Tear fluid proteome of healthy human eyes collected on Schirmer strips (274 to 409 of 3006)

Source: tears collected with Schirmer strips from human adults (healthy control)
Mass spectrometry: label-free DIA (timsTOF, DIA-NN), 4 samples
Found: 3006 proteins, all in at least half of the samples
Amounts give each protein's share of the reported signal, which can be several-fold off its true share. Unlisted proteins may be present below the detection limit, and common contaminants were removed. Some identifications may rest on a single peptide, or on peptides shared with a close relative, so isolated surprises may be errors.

{"Rank": 274, "Symbol": "ARPC4", "Accession": "P59998", "Protein": "Actin-related protein 2/3 complex subunit 4", "Share (%)": 0.029, "Detected in": "4/4"}
{"Rank": 275, "Symbol": "RAB33B", "Accession": "Q9H082", "Protein": "Ras-related protein Rab-33B", "Share (%)": 0.029, "Detected in": "4/4"}
{"Rank": 276, "Symbol": "ARF3", "Accession": "P61204", "Protein": "ADP-ribosylation factor 3", "Share (%)": 0.029, "Detected in": "4/4"}
{"Rank": 277, "Symbol": "SOD1", "Accession": "P00441", "Protein": "Superoxide dismutase [Cu-Zn]", "Share (%)": 0.029, "Detected in": "4/4"}
{"Rank": 278, "Symbol": "FBP1", "Accession": "P09467", "Protein": "Fructose-1,6-bisphosphatase 1", "Share (%)": 0.029, "Detected in": "4/4"}
{"Rank": 279, "Symbol": "VAMP5", "Accession": "O95183", "Protein": "Vesicle-associated membrane protein 5", "Share (%)": 0.029, "Detected in": "4/4"}
{"Rank": 280, "Symbol": "GOLM1", "Accession": "Q8NBJ4", "Protein": "Golgi membrane protein 1", "Share (%)": 0.028, "Detected in": "4/4"}
{"Rank": 281, "Symbol": "ANXA3", "Accession": "P12429", "Protein": "Annexin A3", "Share (%)": 0.028, "Detected in": "4/4"}
{"Rank": 282, "Symbol": "IGLV2-18", "Accession": "A0A075B6J9", "Protein": "Immunoglobulin lambda variable 2-18", "Share (%)": 0.028, "Detected in": "4/4"}
{"Rank": 283, "Symbol": "IGHV2-26", "Accession": "A0A0B4J1V2", "Protein": "Immunoglobulin heavy variable 2-26", "Share (%)": 0.028, "Detected in": "4/4"}
{"Rank": 284, "Symbol": "TXNDC17", "Accession": "Q9BRA2", "Protein": "Thioredoxin domain-containing protein 17", "Share (%)": 0.028, "Detected in": "4/4"}
{"Rank": 285, "Symbol": "DEFA1", "Accession": "P59665", "Protein": "Neutrophil defensin 1", "Share (%)": 0.027, "Detected in": "4/4"}
{"Rank": 286, "Symbol": "ARHGDIB", "Accession": "P52566", "Protein": "Rho GDP-dissociation inhibitor 2", "Share (%)": 0.027, "Detected in": "4/4"}
{"Rank": 287, "Symbol": "C4B", "Accession": "P0C0L5", "Protein": "Complement C4-B", "Share (%)": 0.027, "Detected in": "4/4"}
{"Rank": 288, "Symbol": "H2BC12", "Accession": "O60814", "Protein": "Histone H2B type 1-K", "Share (%)": 0.027, "Detected in": "4/4"}
{"Rank": 289, "Symbol": "HSPA5", "Accession": "P11021", "Protein": "Endoplasmic reticulum chaperone BiP", "Share (%)": 0.027, "Detected in": "4/4"}
{"Rank": 290, "Symbol": "PSMA7", "Accession": "O14818", "Protein": "Proteasome subunit alpha type-7", "Share (%)": 0.027, "Detected in": "4/4"}
{"Rank": 291, "Symbol": "PPIB", "Accession": "P23284", "Protein": "Peptidyl-prolyl cis-trans isomerase B", "Share (%)": 0.027, "Detected in": "4/4"}
{"Rank": 292, "Symbol": "HTRA1", "Accession": "Q92743", "Protein": "Serine protease HTRA1", "Share (%)": 0.026, "Detected in": "4/4"}
{"Rank": 293, "Symbol": "NME2", "Accession": "P22392", "Protein": "Nucleoside diphosphate kinase B", "Share (%)": 0.026, "Detected in": "4/4"}
{"Rank": 294, "Symbol": "MYH14", "Accession": "Q7Z406", "Protein": "Myosin-14", "Share (%)": 0.026, "Detected in": "4/4"}
{"Rank": 295, "Symbol": "USP5", "Accession": "P45974", "Protein": "Ubiquitin carboxyl-terminal hydrolase 5", "Share (%)": 0.026, "Detected in": "4/4"}
{"Rank": 296, "Symbol": "CAPZA1", "Accession": "P52907", "Protein": "F-actin-capping protein subunit alpha-1", "Share (%)": 0.026, "Detected in": "4/4"}
{"Rank": 297, "Symbol": "UGP2", "Accession": "Q16851", "Protein": "UTP--glucose-1-phosphate uridylyltransferase", "Share (%)": 0.026, "Detected in": "4/4"}
{"Rank": 298, "Symbol": "CAPS", "Accession": "Q13938", "Protein": "Calcyphosin", "Share (%)": 0.026, "Detected in": "4/4"}
{"Rank": 299, "Symbol": "NPC2", "Accession": "P61916", "Protein": "NPC intracellular cholesterol transporter 2", "Share (%)": 0.025, "Detected in": "4/4"}
{"Rank": 300, "Symbol": "GFUS", "Accession": "Q13630", "Protein": "GDP-L-fucose synthase", "Share (%)": 0.025, "Detected in": "4/4"}
{"Rank": 301, "Symbol": "ENO3", "Accession": "P13929", "Protein": "Beta-enolase", "Share (%)": 0.025, "Detected in": "2/4"}
{"Rank": 302, "Symbol": "CFH", "Accession": "P08603", "Protein": "Complement factor H", "Share (%)": 0.025, "Detected in": "4/4"}
{"Rank": 303, "Symbol": "ACTR2", "Accession": "P61160", "Protein": "Actin-related protein 2", "Share (%)": 0.025, "Detected in": "4/4"}
{"Rank": 304, "Symbol": "GSS", "Accession": "P48637", "Protein": "Glutathione synthetase", "Share (%)": 0.025, "Detected in": "4/4"}
{"Rank": 305, "Symbol": "AHCY", "Accession": "P23526", "Protein": "Adenosylhomocysteinase", "Share (%)": 0.025, "Detected in": "4/4"}
{"Rank": 306, "Symbol": "ARPC2", "Accession": "O15144", "Protein": "Actin-related protein 2/3 complex subunit 2", "Share (%)": 0.025, "Detected in": "4/4"}
{"Rank": 307, "Symbol": "GLO1", "Accession": "Q04760", "Protein": "Lactoylglutathione lyase", "Share (%)": 0.025, "Detected in": "4/4"}
{"Rank": 308, "Symbol": "RNASET2", "Accession": "O00584", "Protein": "Ribonuclease T2", "Share (%)": 0.025, "Detected in": "4/4"}
{"Rank": 309, "Symbol": "H4C1", "Accession": "P62805", "Protein": "Histone H4", "Share (%)": 0.025, "Detected in": "4/4"}
{"Rank": 310, "Symbol": "PLCH1", "Accession": "Q4KWH8", "Protein": "1-phosphatidylinositol 4,5-bisphosphate phosphodiesterase eta-1", "Share (%)": 0.025, "Detected in": "4/4"}
{"Rank": 311, "Symbol": "PSMA1", "Accession": "P25786", "Protein": "Proteasome subunit alpha type-1", "Share (%)": 0.025, "Detected in": "4/4"}
{"Rank": 312, "Symbol": "MYL12B", "Accession": "O14950", "Protein": "Myosin regulatory light chain 12B", "Share (%)": 0.024, "Detected in": "4/4"}
{"Rank": 313, "Symbol": "RNPEP", "Accession": "Q9H4A4", "Protein": "Aminopeptidase B", "Share (%)": 0.024, "Detected in": "4/4"}
{"Rank": 314, "Symbol": "ZNF324", "Accession": "O75467", "Protein": "Zinc finger protein 324A", "Share (%)": 0.024, "Detected in": "4/4"}
{"Rank": 315, "Symbol": "TPM4", "Accession": "P67936", "Protein": "Tropomyosin alpha-4 chain", "Share (%)": 0.024, "Detected in": "4/4"}
{"Rank": 316, "Symbol": "HYI", "Accession": "Q5T013", "Protein": "Putative hydroxypyruvate isomerase", "Share (%)": 0.024, "Detected in": "4/4"}
{"Rank": 317, "Symbol": "IGHV3-13", "Accession": "P01766", "Protein": "Immunoglobulin heavy variable 3-13", "Share (%)": 0.023, "Detected in": "4/4"}
{"Rank": 318, "Symbol": "SERPINI1", "Accession": "Q99574", "Protein": "Neuroserpin", "Share (%)": 0.023, "Detected in": "4/4"}
{"Rank": 319, "Symbol": "GRN", "Accession": "P28799", "Protein": "Progranulin", "Share (%)": 0.023, "Detected in": "4/4"}
{"Rank": 320, "Symbol": "UBA1", "Accession": "P22314", "Protein": "Ubiquitin-like modifier-activating enzyme 1", "Share (%)": 0.023, "Detected in": "4/4"}
{"Rank": 321, "Symbol": "NUCB1", "Accession": "Q02818", "Protein": "Nucleobindin-1", "Share (%)": 0.023, "Detected in": "4/4"}
{"Rank": 322, "Symbol": "DDT", "Accession": "P30046", "Protein": "D-dopachrome decarboxylase", "Share (%)": 0.023, "Detected in": "4/4"}
{"Rank": 323, "Symbol": "CEP290", "Accession": "O15078", "Protein": "Centrosomal protein of 290 kDa", "Share (%)": 0.023, "Detected in": "4/4"}
{"Rank": 324, "Symbol": "GANAB", "Accession": "Q14697", "Protein": "Neutral alpha-glucosidase AB", "Share (%)": 0.023, "Detected in": "4/4"}
{"Rank": 325, "Symbol": "DPP3", "Accession": "Q9NY33", "Protein": "Dipeptidyl peptidase 3", "Share (%)": 0.023, "Detected in": "4/4"}
{"Rank": 326, "Symbol": "YWHAG", "Accession": "P61981", "Protein": "14-3-3 protein gamma", "Share (%)": 0.023, "Detected in": "4/4"}
{"Rank": 327, "Symbol": "IGLV2-14", "Accession": "P01704", "Protein": "Immunoglobulin lambda variable 2-14", "Share (%)": 0.022, "Detected in": "2/4"}
{"Rank": 328, "Symbol": "EML2", "Accession": "O95834", "Protein": "Echinoderm microtubule-associated protein-like 2", "Share (%)": 0.022, "Detected in": "4/4"}
{"Rank": 329, "Symbol": "RAP1A", "Accession": "P62834", "Protein": "Ras-related protein Rap-1A", "Share (%)": 0.022, "Detected in": "4/4"}
{"Rank": 330, "Symbol": "LDHB", "Accession": "P07195", "Protein": "L-lactate dehydrogenase B chain", "Share (%)": 0.022, "Detected in": "4/4"}
{"Rank": 331, "Symbol": "ITIH4", "Accession": "Q14624", "Protein": "Inter-alpha-trypsin inhibitor heavy chain H4", "Share (%)": 0.022, "Detected in": "4/4"}
{"Rank": 332, "Symbol": "VCP", "Accession": "P55072", "Protein": "Transitional endoplasmic reticulum ATPase", "Share (%)": 0.022, "Detected in": "4/4"}
{"Rank": 333, "Symbol": "LXN", "Accession": "Q9BS40", "Protein": "Latexin", "Share (%)": 0.022, "Detected in": "4/4"}
{"Rank": 334, "Symbol": "APRT", "Accession": "P07741", "Protein": "Adenine phosphoribosyltransferase", "Share (%)": 0.022, "Detected in": "4/4"}
{"Rank": 335, "Symbol": "GPX1", "Accession": "P07203", "Protein": "Glutathione peroxidase 1", "Share (%)": 0.022, "Detected in": "4/4"}
{"Rank": 336, "Symbol": "PSMA5", "Accession": "P28066", "Protein": "Proteasome subunit alpha type-5", "Share (%)": 0.022, "Detected in": "4/4"}
{"Rank": 337, "Symbol": "ANXA11", "Accession": "P50995", "Protein": "Annexin A11", "Share (%)": 0.022, "Detected in": "4/4"}
{"Rank": 338, "Symbol": "ZBTB48", "Accession": "P10074", "Protein": "Zinc finger and BTB domain-containing protein 48", "Share (%)": 0.022, "Detected in": "4/4"}
{"Rank": 339, "Symbol": "UBE2N", "Accession": "P61088", "Protein": "Ubiquitin-conjugating enzyme E2 N", "Share (%)": 0.022, "Detected in": "4/4"}
{"Rank": 340, "Symbol": "HRG", "Accession": "P04196", "Protein": "Histidine-rich glycoprotein", "Share (%)": 0.022, "Detected in": "4/4"}
{"Rank": 341, "Symbol": "AKR1C1", "Accession": "Q04828", "Protein": "Aldo-keto reductase family 1 member C1", "Share (%)": 0.022, "Detected in": "4/4"}
{"Rank": 342, "Symbol": "LAMA5", "Accession": "O15230", "Protein": "Laminin subunit alpha-5", "Share (%)": 0.022, "Detected in": "4/4"}
{"Rank": 343, "Symbol": "SH3BGRL3", "Accession": "Q9H299", "Protein": "SH3 domain-binding glutamic acid-rich-like protein 3", "Share (%)": 0.022, "Detected in": "4/4"}
{"Rank": 344, "Symbol": "SDC1", "Accession": "P18827", "Protein": "Syndecan-1", "Share (%)": 0.022, "Detected in": "4/4"}
{"Rank": 345, "Symbol": "CD9", "Accession": "P21926", "Protein": "CD9 antigen", "Share (%)": 0.021, "Detected in": "4/4"}
{"Rank": 346, "Symbol": "P4HB", "Accession": "P07237", "Protein": "Protein disulfide-isomerase", "Share (%)": 0.021, "Detected in": "4/4"}
{"Rank": 347, "Symbol": "AK1", "Accession": "P00568", "Protein": "Adenylate kinase isoenzyme 1", "Share (%)": 0.021, "Detected in": "4/4"}
{"Rank": 348, "Symbol": "FKBP1A", "Accession": "P62942", "Protein": "Peptidyl-prolyl cis-trans isomerase FKBP1A", "Share (%)": 0.021, "Detected in": "4/4"}
{"Rank": 349, "Symbol": "COMT", "Accession": "P21964", "Protein": "Catechol O-methyltransferase", "Share (%)": 0.021, "Detected in": "4/4"}
{"Rank": 350, "Symbol": "IGLV2-23", "Accession": "P01705", "Protein": "Immunoglobulin lambda variable 2-23", "Share (%)": 0.021, "Detected in": "3/4"}
{"Rank": 351, "Symbol": "NANS", "Accession": "Q9NR45", "Protein": "N-acetylneuraminate-9-phosphate synthase", "Share (%)": 0.021, "Detected in": "4/4"}
{"Rank": 352, "Symbol": "APOA4", "Accession": "P06727", "Protein": "Apolipoprotein A-IV", "Share (%)": 0.021, "Detected in": "4/4"}
{"Rank": 353, "Symbol": "CTTN", "Accession": "Q14247", "Protein": "Src substrate cortactin", "Share (%)": 0.021, "Detected in": "4/4"}
{"Rank": 354, "Symbol": "GMDS", "Accession": "O60547", "Protein": "GDP-mannose 4,6 dehydratase", "Share (%)": 0.021, "Detected in": "4/4"}
{"Rank": 355, "Symbol": "CXCL17", "Accession": "Q6UXB2", "Protein": "C-X-C motif chemokine 17", "Share (%)": 0.021, "Detected in": "4/4"}
{"Rank": 356, "Symbol": "PSMA6", "Accession": "P60900", "Protein": "Proteasome subunit alpha type-6", "Share (%)": 0.021, "Detected in": "4/4"}
{"Rank": 357, "Symbol": "ITIH1", "Accession": "P19827", "Protein": "Inter-alpha-trypsin inhibitor heavy chain H1", "Share (%)": 0.021, "Detected in": "4/4"}
{"Rank": 358, "Symbol": "BCAR1", "Accession": "P56945", "Protein": "Breast cancer anti-estrogen resistance protein 1", "Share (%)": 0.021, "Detected in": "4/4"}
{"Rank": 359, "Symbol": "ARPC5", "Accession": "O15511", "Protein": "Actin-related protein 2/3 complex subunit 5", "Share (%)": 0.02, "Detected in": "4/4"}
{"Rank": 360, "Symbol": "AOC3", "Accession": "Q16853", "Protein": "Amine oxidase [copper-containing] 3", "Share (%)": 0.02, "Detected in": "2/4"}
{"Rank": 361, "Symbol": "KATNAL2", "Accession": "Q8IYT4", "Protein": "Katanin p60 ATPase-containing subunit A-like 2", "Share (%)": 0.02, "Detected in": "4/4"}
{"Rank": 362, "Symbol": "SH3BGRL", "Accession": "O75368", "Protein": "Adapter SH3BGRL", "Share (%)": 0.02, "Detected in": "4/4"}
{"Rank": 363, "Symbol": "GLUL", "Accession": "P15104", "Protein": "Glutamine synthetase", "Share (%)": 0.02, "Detected in": "4/4"}
{"Rank": 364, "Symbol": "RECK", "Accession": "O95980", "Protein": "Reversion-inducing cysteine-rich protein with Kazal motifs", "Share (%)": 0.02, "Detected in": "4/4"}
{"Rank": 365, "Symbol": "SORD", "Accession": "Q00796", "Protein": "Sorbitol dehydrogenase", "Share (%)": 0.02, "Detected in": "4/4"}
{"Rank": 366, "Symbol": "ABRACL", "Accession": "Q9P1F3", "Protein": "Costars family protein ABRACL", "Share (%)": 0.02, "Detected in": "4/4"}
{"Rank": 367, "Symbol": "EIF6", "Accession": "P56537", "Protein": "Eukaryotic translation initiation factor 6", "Share (%)": 0.02, "Detected in": "4/4"}
{"Rank": 368, "Symbol": "BLMH", "Accession": "Q13867", "Protein": "Bleomycin hydrolase", "Share (%)": 0.02, "Detected in": "4/4"}
{"Rank": 369, "Symbol": "PDCD6IP", "Accession": "Q8WUM4", "Protein": "Programmed cell death 6-interacting protein", "Share (%)": 0.02, "Detected in": "4/4"}
{"Rank": 370, "Symbol": "SDF4", "Accession": "Q9BRK5", "Protein": "45 kDa calcium-binding protein", "Share (%)": 0.02, "Detected in": "4/4"}
{"Rank": 371, "Symbol": "PPA2", "Accession": "Q9H2U2", "Protein": "Inorganic pyrophosphatase 2, mitochondrial", "Share (%)": 0.02, "Detected in": "4/4"}
{"Rank": 372, "Symbol": "MIF", "Accession": "P14174", "Protein": "Macrophage migration inhibitory factor", "Share (%)": 0.02, "Detected in": "4/4"}
{"Rank": 373, "Symbol": "CST2", "Accession": "P09228", "Protein": "Cystatin-SA", "Share (%)": 0.02, "Detected in": "4/4"}
{"Rank": 374, "Symbol": "NPEPPS", "Accession": "P55786", "Protein": "Puromycin-sensitive aminopeptidase", "Share (%)": 0.02, "Detected in": "4/4"}
{"Rank": 375, "Symbol": "AKR1D1", "Accession": "P51857", "Protein": "Aldo-keto reductase family 1 member D1", "Share (%)": 0.019, "Detected in": "4/4"}
{"Rank": 376, "Symbol": "CAND1", "Accession": "Q86VP6", "Protein": "Cullin-associated NEDD8-dissociated protein 1", "Share (%)": 0.019, "Detected in": "4/4"}
{"Rank": 377, "Symbol": "GPX3", "Accession": "P22352", "Protein": "Glutathione peroxidase 3", "Share (%)": 0.019, "Detected in": "4/4"}
{"Rank": 378, "Symbol": "AMY1B", "Accession": "P0DTE7", "Protein": "Alpha-amylase 1B", "Share (%)": 0.019, "Detected in": "4/4"}
{"Rank": 379, "Symbol": "DDX55", "Accession": "Q8NHQ9", "Protein": "ATP-dependent RNA helicase DDX55", "Share (%)": 0.019, "Detected in": "4/4"}
{"Rank": 380, "Symbol": "IGKV1-39", "Accession": "P01597", "Protein": "Immunoglobulin kappa variable 1-39", "Share (%)": 0.019, "Detected in": "4/4"}
{"Rank": 381, "Symbol": "NCCRP1", "Accession": "Q6ZVX7", "Protein": "F-box only protein 50", "Share (%)": 0.019, "Detected in": "4/4"}
{"Rank": 382, "Symbol": "CAPN2", "Accession": "P17655", "Protein": "Calpain-2 catalytic subunit", "Share (%)": 0.019, "Detected in": "4/4"}
{"Rank": 383, "Symbol": "RNASE4", "Accession": "P34096", "Protein": "Ribonuclease 4", "Share (%)": 0.019, "Detected in": "4/4"}
{"Rank": 384, "Symbol": "RAB5C", "Accession": "P51148", "Protein": "Ras-related protein Rab-5C", "Share (%)": 0.019, "Detected in": "4/4"}
{"Rank": 385, "Symbol": "PSMA4", "Accession": "P25789", "Protein": "Proteasome subunit alpha type-4", "Share (%)": 0.019, "Detected in": "4/4"}
{"Rank": 386, "Symbol": "ARPC3", "Accession": "O15145", "Protein": "Actin-related protein 2/3 complex subunit 3", "Share (%)": 0.019, "Detected in": "4/4"}
{"Rank": 387, "Symbol": "TUBB2A", "Accession": "Q13885", "Protein": "Tubulin beta-2A chain", "Share (%)": 0.019, "Detected in": "4/4"}
{"Rank": 388, "Symbol": "CD59", "Accession": "P13987", "Protein": "CD59 glycoprotein", "Share (%)": 0.018, "Detected in": "4/4"}
{"Rank": 389, "Symbol": "MUCL1", "Accession": "Q96DR8", "Protein": "Mucin-like protein 1", "Share (%)": 0.018, "Detected in": "4/4"}
{"Rank": 390, "Symbol": "OTUB1", "Accession": "Q96FW1", "Protein": "Ubiquitin thioesterase OTUB1", "Share (%)": 0.018, "Detected in": "4/4"}
{"Rank": 391, "Symbol": "IGHV1-45", "Accession": "A0A0A0MS14", "Protein": "Immunoglobulin heavy variable 1-45", "Share (%)": 0.018, "Detected in": "4/4"}
{"Rank": 392, "Symbol": "HNRNPA1", "Accession": "P09651", "Protein": "Heterogeneous nuclear ribonucleoprotein A1", "Share (%)": 0.018, "Detected in": "4/4"}
{"Rank": 393, "Symbol": "LTA4H", "Accession": "P09960", "Protein": "Leukotriene A-4 hydrolase", "Share (%)": 0.018, "Detected in": "4/4"}
{"Rank": 394, "Symbol": "H2AC20", "Accession": "Q16777", "Protein": "Histone H2A type 2-C", "Share (%)": 0.018, "Detected in": "4/4"}
{"Rank": 395, "Symbol": "SARS1", "Accession": "P49591", "Protein": "Serine--tRNA ligase, cytoplasmic", "Share (%)": 0.018, "Detected in": "4/4"}
{"Rank": 396, "Symbol": "ASAH1", "Accession": "Q13510", "Protein": "Acid ceramidase", "Share (%)": 0.018, "Detected in": "4/4"}
{"Rank": 397, "Symbol": "NAPRT", "Accession": "Q6XQN6", "Protein": "Nicotinate phosphoribosyltransferase", "Share (%)": 0.018, "Detected in": "4/4"}
{"Rank": 398, "Symbol": "ALDH9A1", "Accession": "P49189", "Protein": "4-trimethylaminobutyraldehyde dehydrogenase", "Share (%)": 0.018, "Detected in": "4/4"}
{"Rank": 399, "Symbol": "UBE2V1", "Accession": "Q13404", "Protein": "Ubiquitin-conjugating enzyme E2 variant 1", "Share (%)": 0.018, "Detected in": "4/4"}
{"Rank": 400, "Symbol": "PTPN1", "Accession": "P18031", "Protein": "Tyrosine-protein phosphatase non-receptor type 1", "Share (%)": 0.018, "Detected in": "4/4"}
{"Rank": 401, "Symbol": "DBI", "Accession": "P07108", "Protein": "Acyl-CoA-binding protein", "Share (%)": 0.018, "Detected in": "4/4"}
{"Rank": 402, "Symbol": "OAF", "Accession": "Q86UD1", "Protein": "Out at first protein homolog", "Share (%)": 0.018, "Detected in": "4/4"}
{"Rank": 403, "Symbol": "IGHV3-64", "Accession": "A0A075B6Q5", "Protein": "Immunoglobulin heavy variable 3-64", "Share (%)": 0.017, "Detected in": "4/4"}
{"Rank": 404, "Symbol": "PDXK", "Accession": "O00764", "Protein": "Pyridoxal kinase", "Share (%)": 0.017, "Detected in": "4/4"}
{"Rank": 405, "Symbol": "CD55", "Accession": "P08174", "Protein": "Complement decay-accelerating factor", "Share (%)": 0.017, "Detected in": "4/4"}
{"Rank": 406, "Symbol": "RPL3", "Accession": "P39023", "Protein": "Large ribosomal subunit protein uL3", "Share (%)": 0.017, "Detected in": "4/4"}
{"Rank": 407, "Symbol": "RPS25", "Accession": "P62851", "Protein": "Small ribosomal subunit protein eS25", "Share (%)": 0.017, "Detected in": "4/4"}
{"Rank": 408, "Symbol": "ADH5", "Accession": "P11766", "Protein": "Alcohol dehydrogenase class-3", "Share (%)": 0.017, "Detected in": "4/4"}
{"Rank": 409, "Symbol": "PSMB1", "Accession": "P20618", "Protein": "Proteasome subunit beta type-1", "Share (%)": 0.017, "Detected in": "4/4"}